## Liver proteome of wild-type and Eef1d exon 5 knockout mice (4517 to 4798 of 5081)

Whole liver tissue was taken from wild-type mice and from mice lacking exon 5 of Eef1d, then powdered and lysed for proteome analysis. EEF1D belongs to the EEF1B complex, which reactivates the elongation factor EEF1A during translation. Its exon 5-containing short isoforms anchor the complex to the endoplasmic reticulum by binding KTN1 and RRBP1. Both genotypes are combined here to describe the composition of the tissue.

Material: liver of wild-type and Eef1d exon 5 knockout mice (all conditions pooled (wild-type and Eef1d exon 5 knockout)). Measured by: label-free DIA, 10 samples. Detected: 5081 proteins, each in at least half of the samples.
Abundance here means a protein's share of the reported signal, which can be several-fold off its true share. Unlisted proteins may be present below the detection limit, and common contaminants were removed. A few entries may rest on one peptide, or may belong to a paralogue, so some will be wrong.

• F8a1 40-kDa huntingtin-associated protein: 3.9 ppm
• Slc27a1 Long-chain fatty acid transport protein 1: 3.9 ppm
• Ddx20 Probable ATP-dependent RNA helicase DDX20: 3.9 ppm
• Yipf1 Protein YIPF1: 3.9 ppm
• Arhgef15 Rho guanine nucleotide exchange factor 15: 3.9 ppm
• Dnaaf5 Dynein axonemal assembly factor 5: 3.9 ppm
• Xkr5 XK-related protein 5: 3.9 ppm
• Celf1 CUGBP Elav-like family member 1: 3.9 ppm
• S100a11 Protein S100-A11: 3.9 ppm
• Cnn1 Calponin-1: 3.9 ppm, found in 8 of 10
• Septin10 Septin-10: 3.9 ppm
• Tgfb1i1 Transforming growth factor beta-1-induced transcript 1 protein: 3.9 ppm
• Itpk1 Inositol-tetrakisphosphate 1-kinase: 3.9 ppm
• Kank3 KN motif and ankyrin repeat domain-containing protein 3: 3.9 ppm
• Hsd3b2 3 beta-hydroxysteroid dehydrogenase/Delta 5-->4-isomerase type 2: 3.9 ppm, found in 9 of 10
• Lbp Lipopolysaccharide-binding protein: 3.8 ppm
• Atg2b Autophagy-related protein 2 homolog B: 3.8 ppm
• Chmp6 Charged multivesicular body protein 6: 3.8 ppm
• Hk3 Hexokinase-3: 3.8 ppm
• Eif2d Eukaryotic translation initiation factor 2D: 3.8 ppm
• Dhx58 ATP-dependent RNA helicase DHX58: 3.8 ppm
• Heatr5a HEAT repeat-containing protein 5A: 3.8 ppm
• Tax1bp1 Tax1-binding protein 1 homolog: 3.8 ppm
• Dguok Deoxyguanosine kinase, mitochondrial: 3.8 ppm
• Akap9 A-kinase anchor protein 9: 3.8 ppm
• Fnbp4 Formin-binding protein 4: 3.8 ppm
• Cpb2 Carboxypeptidase B2: 3.8 ppm
• Pdcd11 Protein RRP5 homolog: 3.8 ppm
• Slc39a7 Zinc transporter SLC39A7: 3.8 ppm
• Foxo1 Forkhead box protein O1: 3.8 ppm
• Mlst8 Target of rapamycin complex subunit LST8: 3.8 ppm
• Eif1 Eukaryotic translation initiation factor 1: 3.8 ppm
• Ctu2 Cytoplasmic tRNA 2-thiolation protein 2: 3.8 ppm
• Ube2e3 Ubiquitin-conjugating enzyme E2 E3: 3.8 ppm
• Fpgs Folylpolyglutamate synthase, mitochondrial: 3.8 ppm
• H2-Ab1: 3.8 ppm
• Rps6ka1 Ribosomal protein S6 kinase alpha-1: 3.8 ppm, found in 9 of 10
• Mrpl54 Large ribosomal subunit protein mL54: 3.7 ppm
• Eml3 Echinoderm microtubule-associated protein-like 3: 3.7 ppm
• Tut1 Speckle targeted PIP5K1A-regulated poly(A) polymerase: 3.7 ppm
• Fastkd3 FAST kinase domain-containing protein 3, mitochondrial: 3.7 ppm, found in 5 of 10
• Notch1 Neurogenic locus notch homolog protein 1: 3.7 ppm
• Irs1 Insulin receptor substrate 1: 3.7 ppm
• Glb1l Beta-galactosidase-1-like protein: 3.7 ppm
• Psph Phosphoserine phosphatase: 3.7 ppm
• Mtfr1 Mitochondrial fission regulator 1: 3.7 ppm
• Ctps2 CTP synthase 2: 3.7 ppm
• Taok1 Serine/threonine-protein kinase TAO1: 3.7 ppm, found in 9 of 10
• Anapc4 Anaphase-promoting complex subunit 4: 3.7 ppm
• Il16 Pro-interleukin-16: 3.7 ppm
• Ifit1 Antiviral innate immune response effector IFIT1: 3.7 ppm
• Gyg1 Glycogenin-1: 3.7 ppm, found in 7 of 10
• Nelfb Negative elongation factor B: 3.7 ppm
• Atg9a Autophagy-related protein 9A: 3.7 ppm
• Srpk2 SRSF protein kinase 2: 3.7 ppm
• Prpf3 U4/U6 small nuclear ribonucleoprotein Prp3: 3.7 ppm
• Cmtm4 CKLF-like MARVEL transmembrane domain-containing protein 4: 3.7 ppm
• Polrmt DNA-directed RNA polymerase, mitochondrial: 3.6 ppm, found in 6 of 10
• Ints8 Integrator complex subunit 8: 3.6 ppm
• Rrp1b Ribosomal RNA processing protein 1 homolog B: 3.6 ppm
• Glce D-glucuronyl C5-epimerase: 3.6 ppm
• Med19 Mediator of RNA polymerase II transcription subunit 19: 3.6 ppm
• Ap4s1 AP-4 complex subunit sigma-1: 3.6 ppm
• Dennd1a DENN domain-containing protein 1A: 3.6 ppm, found in 9 of 10
• Slc3a2 Amino acid transporter heavy chain SLC3A2: 3.6 ppm
• Eif4ebp1 Eukaryotic translation initiation factor 4E-binding protein 1: 3.6 ppm
• Kcmf1 E3 ubiquitin-protein ligase KCMF1: 3.6 ppm
• Upf2 Regulator of nonsense transcripts 2: 3.6 ppm
• Pi4kb Phosphatidylinositol 4-kinase beta: 3.6 ppm
• Usp25 Ubiquitin carboxyl-terminal hydrolase 25: 3.5 ppm
• Sin3a Paired amphipathic helix protein Sin3a: 3.5 ppm
• Col5a2 Collagen alpha-2(V) chain: 3.5 ppm
• Tgfbrap1 Transforming growth factor-beta receptor-associated protein 1: 3.5 ppm
• Nup58 Nucleoporin p58/p45: 3.5 ppm
• Mkln1 Muskelin: 3.5 ppm
• Dst Dystonin: 3.5 ppm
• Cpd Carboxypeptidase D: 3.5 ppm
• Nvl Nuclear valosin-containing protein-like: 3.5 ppm
• Arhgef40 Rho guanine nucleotide exchange factor 40: 3.5 ppm
• Epha2 Ephrin type-A receptor 2: 3.5 ppm
• Col6a5 Collagen alpha-5(VI) chain: 3.5 ppm
• Dnajc10 DnaJ homolog subfamily C member 10: 3.5 ppm
• Hspa12a Heat shock 70 kDa protein 12A: 3.5 ppm
• Nectin1 Nectin-1: 3.5 ppm
• Grtp1 Growth hormone-regulated TBC protein 1: 3.5 ppm
• Abca3 Phospholipid-transporting ATPase ABCA3: 3.5 ppm
• Fen1 Flap endonuclease 1: 3.5 ppm, found in 8 of 10
• Wdr13 WD repeat-containing protein 13: 3.4 ppm, found in 6 of 10
• Ubl7 Ubiquitin-like protein 7: 3.4 ppm, found in 6 of 10
• Stard4 StAR-related lipid transfer protein 4: 3.4 ppm
• Mrps36: 3.4 ppm
• Plekhg3 Pleckstrin homology domain-containing family G member 3: 3.4 ppm
• Agap3 Arf-GAP with GTPase, ANK repeat and PH domain-containing protein 3: 3.4 ppm
• Npr1 Atrial natriuretic peptide receptor 1: 3.4 ppm, found in 9 of 10
• Igfbp7 Insulin-like growth factor-binding protein 7: 3.4 ppm
• Elovl3 Very long chain fatty acid elongase 3: 3.4 ppm
• Enpp3 Ectonucleotide pyrophosphatase/phosphodiesterase family member 3: 3.4 ppm
• Cdc14b Dual specificity protein phosphatase CDC14B: 3.4 ppm, found in 9 of 10
• Apbb1ip Amyloid beta A4 precursor protein-binding family B member 1-interacting protein: 3.4 ppm
• Ptgr1 Prostaglandin reductase 1: 3.3 ppm, found in 9 of 10
• Rarres2 Retinoic acid receptor responder protein 2: 3.3 ppm
• Znf800 Zinc finger protein 800: 3.3 ppm
• Heatr6 HEAT repeat-containing protein 6: 3.3 ppm
• Ralgapa2 Ral GTPase-activating protein subunit alpha-2: 3.3 ppm
• Hsd3b6 3 beta-hydroxysteroid dehydrogenase/Delta 5-->4-isomerase type 6: 3.3 ppm, found in 9 of 10
• Ca5b Carbonic anhydrase 5B, mitochondrial: 3.3 ppm
• Hip1 Huntingtin-interacting protein 1: 3.2 ppm
• Rab35 Ras-related protein Rab-35: 3.2 ppm, found in 9 of 10
• Rab34 Ras-related protein Rab-34: 3.2 ppm
• Wwc1 Protein KIBRA: 3.2 ppm
• Atp7b Copper-transporting ATPase 2: 3.2 ppm, found in 9 of 10
• Ado 2-aminoethanethiol dioxygenase: 3.2 ppm
• Tmem82 Transmembrane protein 82: 3.2 ppm
• Cisd3 CDGSH iron-sulfur domain-containing protein 3, mitochondrial: 3.2 ppm, found in 9 of 10
• Mink1 Misshapen-like kinase 1: 3.2 ppm, found in 7 of 10
• Wdr4 tRNA (guanine-N(7)-)-methyltransferase non-catalytic subunit WDR4: 3.2 ppm
• Rtf2 Replication termination factor 2: 3.2 ppm
• Ranbp9 Ran-binding protein 9: 3.2 ppm
• Slc25a35 Solute carrier family 25 member 35: 3.2 ppm
• Thoc5 THO complex subunit 5 homolog: 3.2 ppm, found in 9 of 10
• Bnip3 BCL2/adenovirus E1B 19 kDa protein-interacting protein 3: 3.2 ppm, found in 5 of 10
• Dicer1 Endoribonuclease Dicer: 3.2 ppm, found in 9 of 10
• Stx17 Syntaxin-17: 3.2 ppm
• Pja1 E3 ubiquitin-protein ligase Praja-1: 3.2 ppm
• Ikbkg NF-kappa-B essential modulator: 3.2 ppm, found in 9 of 10
• Gimd1 GTPase IMAP family member GIMD1: 3.2 ppm
• Rhbdd1 Rhomboid-related protein 4: 3.2 ppm, found in 9 of 10
• Uri1 Unconventional prefoldin RPB5 interactor: 3.2 ppm
• Nrp1 Neuropilin-1: 3.1 ppm
• Neo1 Neogenin: 3.1 ppm
• Qtrt1 Queuine tRNA-ribosyltransferase catalytic subunit 1: 3.1 ppm
• Herpud1 Homocysteine-responsive endoplasmic reticulum-resident ubiquitin-like domain member 1 protein: 3.1 ppm
• Nudcd3 NudC domain-containing protein 3: 3.1 ppm
• Cdk18 Cyclin-dependent kinase 18: 3.1 ppm, found in 7 of 10
• Ipo8 Importin-8: 3.1 ppm
• Acyp2 Acylphosphatase-2: 3.1 ppm
• Rbbp6 E3 ubiquitin-protein ligase RBBP6: 3.1 ppm
• Git1 ARF GTPase-activating protein GIT1: 3.1 ppm
• Tcp11l2 T-complex protein 11-like protein 2: 3.1 ppm
• Ensa Alpha-endosulfine: 3.1 ppm
• Bcat2 Branched-chain-amino-acid aminotransferase, mitochondrial: 3.1 ppm, found in 9 of 10
• Gtf3c1 General transcription factor 3C polypeptide 1: 3.1 ppm
• Pik3cb Phosphatidylinositol 4,5-bisphosphate 3-kinase catalytic subunit beta isoform: 3.1 ppm
• Uckl1 Uridine-cytidine kinase-like 1: 3.1 ppm
• Smcr8 Guanine nucleotide exchange protein SMCR8: 3.1 ppm
• Ybx3 Y-box-binding protein 3: 3.1 ppm
• Ncf1 Neutrophil cytosol factor 1: 3.1 ppm, found in 7 of 10
• Bpgm Bisphosphoglycerate mutase: 3 ppm
• Ttc33 Tetratricopeptide repeat protein 33: 3 ppm, found in 8 of 10
• Susd2 Sushi domain-containing protein 2: 3 ppm
• Pafah1b2 Platelet-activating factor acetylhydrolase IB subunit alpha2: 3 ppm
• Fmr1 Fragile X messenger ribonucleoprotein 1: 3 ppm
• Abcd4 Lysosomal cobalamin transporter ABCD4: 3 ppm
• Lipc Hepatic triacylglycerol lipase: 3 ppm
• Sbf1 Myotubularin-related protein 5: 3 ppm
• Pbrm1 Protein polybromo-1: 3 ppm, found in 9 of 10
• Cops7b COP9 signalosome complex subunit 7b: 3 ppm
• Rabep2 Rab GTPase-binding effector protein 2: 3 ppm
• Pikfyve 1-phosphatidylinositol 3-phosphate 5-kinase: 3 ppm
• Lmbrd2 G-protein coupled receptor-associated protein LMBRD2: 3 ppm
• Mtmr6 Phosphatidylinositol-3,5-bisphosphate 3-phosphatase MTMR6: 3 ppm
• Derpc Decreased expression in renal and prostate cancer protein: 3 ppm, found in 9 of 10
• Jtb Protein JTB: 3 ppm
• H2-D1: 3 ppm
• Kat7 Histone acetyltransferase KAT7: 3 ppm
• Gde1 Glycerophosphodiester phosphodiesterase 1: 2.9 ppm
• Adgrg3 Adhesion G protein-coupled receptor G3: 2.9 ppm
• Rbks Ribokinase: 2.9 ppm, found in 7 of 10
• Tanc1 Protein TANC1: 2.9 ppm, found in 9 of 10
• Elp4 Elongator complex protein 4: 2.9 ppm
• Stmn1 Stathmin: 2.9 ppm, found in 9 of 10
• Kti12 Protein KTI12 homolog: 2.9 ppm
• Nfkb1 Nuclear factor NF-kappa-B p105 subunit: 2.9 ppm, found in 7 of 10
• Mtpn Myotrophin: 2.9 ppm
• Slu7 Pre-mRNA-splicing factor SLU7: 2.9 ppm
• Golph3l Golgi phosphoprotein 3-like: 2.9 ppm, found in 9 of 10
• Eed Polycomb protein EED: 2.8 ppm
• Arhgap12 Rho GTPase-activating protein 12: 2.8 ppm, found in 7 of 10
• Crip1 Cysteine-rich protein 1: 2.8 ppm
• Eloa Elongin-A: 2.8 ppm
• Sdf4 45 kDa calcium-binding protein: 2.8 ppm
• Ube2l6 Ubiquitin/ISG15-conjugating enzyme E2 L6: 2.8 ppm
• Inhbc Inhibin beta C chain: 2.8 ppm, found in 9 of 10
• Agpat5 1-acyl-sn-glycerol-3-phosphate acyltransferase epsilon: 2.8 ppm
• Nedd4l E3 ubiquitin-protein ligase NEDD4-like: 2.8 ppm
• Anapc7 Anaphase-promoting complex subunit 7: 2.8 ppm
• Ralb Ras-related protein Ral-B: 2.8 ppm
• Gpn2 GPN-loop GTPase 2: 2.8 ppm, found in 9 of 10
• B3galt1 Beta-1,3-galactosyltransferase 1: 2.8 ppm
• Ints10 Integrator complex subunit 10: 2.8 ppm
• Akap8l A-kinase anchor protein 8-like: 2.8 ppm, found in 6 of 10
• Reps2 RalBP1-associated Eps domain-containing protein 2: 2.8 ppm
• Mpp5: 2.8 ppm, found in 9 of 10
• Map4k3 Mitogen-activated protein kinase kinase kinase kinase 3: 2.8 ppm, found in 9 of 10
• Clcn7 H(+)/Cl(-) exchange transporter 7: 2.7 ppm
• Cdk13 Cyclin-dependent kinase 13: 2.7 ppm, found in 8 of 10
• Tmem175 Endosomal/lysosomal proton channel TMEM175: 2.7 ppm, found in 9 of 10
• Vti1a Vesicle transport through interaction with t-SNAREs homolog 1A: 2.7 ppm
• Ngef Ephexin-1: 2.7 ppm
• Camk1 Calcium/calmodulin-dependent protein kinase type 1: 2.7 ppm, found in 7 of 10
• Rcn3 Reticulocalbin-3: 2.7 ppm
• Nrbf2 Nuclear receptor-binding factor 2: 2.7 ppm, found in 8 of 10
• Patl1 Protein PAT1 homolog 1: 2.7 ppm
• Fam185a Protein FAM185A: 2.7 ppm, found in 7 of 10
• Ttyh2 Protein tweety homolog 2: 2.6 ppm
• Akap13 A-kinase anchor protein 13: 2.6 ppm
• Rcsd1 CapZ-interacting protein: 2.6 ppm, found in 6 of 10
• Fbn1 Fibrillin-1: 2.6 ppm
• Defa20 Alpha-defensin 20: 2.6 ppm, found in 7 of 10
• Rnaseh1 Ribonuclease H1: 2.6 ppm, found in 7 of 10
• Pum3 Pumilio homolog 3: 2.6 ppm
• R3hcc1 R3H and coiled-coil domain-containing protein 1: 2.6 ppm, found in 9 of 10
• C1qb Complement C1q subcomponent subunit B: 2.6 ppm
• Elmo2 Engulfment and cell motility protein 2: 2.6 ppm
• Erlec1 Endoplasmic reticulum lectin 1: 2.6 ppm
• Mmtag2 Multiple myeloma tumor-associated protein 2 homolog: 2.6 ppm
• Klhl9 Kelch-like protein 9: 2.6 ppm
• S100a10 Protein S100-A10: 2.6 ppm
• Aaas Aladin: 2.6 ppm
• Tmf1 TATA element modulatory factor: 2.6 ppm
• Dhx8 ATP-dependent RNA helicase DHX8: 2.6 ppm
• Rnf149 E3 ubiquitin-protein ligase RNF149: 2.5 ppm, found in 9 of 10
• Cd38 ADP-ribosyl cyclase/cyclic ADP-ribose hydrolase 1: 2.5 ppm
• Limd2 LIM domain-containing protein 2: 2.5 ppm, found in 9 of 10
• Tmem245 Transmembrane protein 245: 2.5 ppm
• Adipoq Adiponectin: 2.5 ppm
• Ints12 Integrator complex subunit 12: 2.5 ppm
• Riok2 Serine/threonine-protein kinase RIO2: 2.5 ppm
• Arhgap21 Rho GTPase-activating protein 21: 2.5 ppm
• Jmy Junction-mediating and -regulatory protein: 2.5 ppm
• Mrpl42 Large ribosomal subunit protein mL42: 2.5 ppm
• Steep1 STING ER exit protein: 2.5 ppm
• Prkg1 cGMP-dependent protein kinase 1: 2.5 ppm, found in 9 of 10
• Qrich1 Transcriptional regulator QRICH1: 2.5 ppm
• Ttc32 Tetratricopeptide repeat protein 32: 2.5 ppm
• Cirbp Cold-inducible RNA-binding protein: 2.5 ppm, found in 9 of 10
• Rp2 Protein XRP2: 2.5 ppm
• F12 Coagulation factor XII: 2.4 ppm, found in 8 of 10
• Bmp1 Bone morphogenetic protein 1: 2.4 ppm, found in 5 of 10
• Cgrrf1 Cell growth regulator with RING finger domain protein 1: 2.4 ppm
• Shank3 SH3 and multiple ankyrin repeat domains protein 3: 2.4 ppm
• Mgrn1 E3 ubiquitin-protein ligase MGRN1: 2.4 ppm
• Pdcd2 Programmed cell death protein 2: 2.4 ppm
• Kdelr2 ER lumen protein-retaining receptor 2: 2.4 ppm
• Plcb1 1-phosphatidylinositol 4,5-bisphosphate phosphodiesterase beta-1: 2.4 ppm
• Tmem176b Transmembrane protein 176B: 2.4 ppm
• Mtfr1l Mitochondrial fission regulator 1-like: 2.4 ppm
• Msh6 DNA mismatch repair protein Msh6: 2.3 ppm
• Stk16 Serine/threonine-protein kinase 16: 2.3 ppm, found in 5 of 10
• Coch Cochlin: 2.3 ppm, found in 8 of 10
• Unc119b Protein unc-119 homolog B: 2.3 ppm
• Dcaf5 DDB1- and CUL4-associated factor 5: 2.3 ppm
• Dtnb Dystrobrevin beta: 2.3 ppm, found in 9 of 10
• Smad4 Mothers against decapentaplegic homolog 4: 2.3 ppm
• Rbfox2 RNA binding protein fox-1 homolog 2: 2.3 ppm, found in 8 of 10
• Gramd2b GRAM domain-containing protein 2B: 2.3 ppm
• Map3k2 Mitogen-activated protein kinase kinase kinase 2: 2.3 ppm
• Leprot Leptin receptor gene-related protein: 2.3 ppm, found in 9 of 10
• Dock7 Dedicator of cytokinesis protein 7: 2.3 ppm, found in 9 of 10
• Acnat2 Acyl-coenzyme A amino acid N-acyltransferase 2: 2.3 ppm, found in 9 of 10
• Pwp2 Periodic tryptophan protein 2 homolog: 2.3 ppm
• Pdcl Phosducin-like protein: 2.3 ppm
• Rbm7 RNA-binding protein 7: 2.3 ppm
• Rac2 Ras-related C3 botulinum toxin substrate 2: 2.3 ppm
• Kin DNA/RNA-binding protein KIN17: 2.3 ppm
• Itfg2 KICSTOR complex protein ITFG2: 2.3 ppm
• Pdpk1 3-phosphoinositide-dependent protein kinase 1: 2.3 ppm
• Polr2g DNA-directed RNA polymerase II subunit RPB7: 2.3 ppm, found in 6 of 10
• Cyb5r1 NADH-cytochrome b5 reductase 1: 2.3 ppm
• Tm6sf2 Transmembrane 6 superfamily member 2: 2.3 ppm, found in 9 of 10
• Epg5 Ectopic P granules protein 5 homolog: 2.3 ppm
• Leng1 Leukocyte receptor cluster member 1 homolog: 2.3 ppm
• Rngtt mRNA-capping enzyme: 2.3 ppm, found in 8 of 10
• Prkcb Protein kinase C beta type: 2.3 ppm, found in 5 of 10
• Mblac1 Metallo-beta-lactamase domain-containing protein 1: 2.3 ppm, found in 9 of 10
• Gbp4 Guanylate-binding protein 4: 2.2 ppm
• Znf219 Zinc finger protein 219: 2.2 ppm
• Nup188 Nucleoporin NUP188: 2.2 ppm
• Ppp1r12c Protein phosphatase 1 regulatory subunit 12C: 2.2 ppm
• Sash1 SAM and SH3 domain-containing protein 1: 2.2 ppm
• Rnaseh2b Ribonuclease H2 subunit B: 2.2 ppm
• Gdpgp1 GDP-D-glucose phosphorylase 1: 2.2 ppm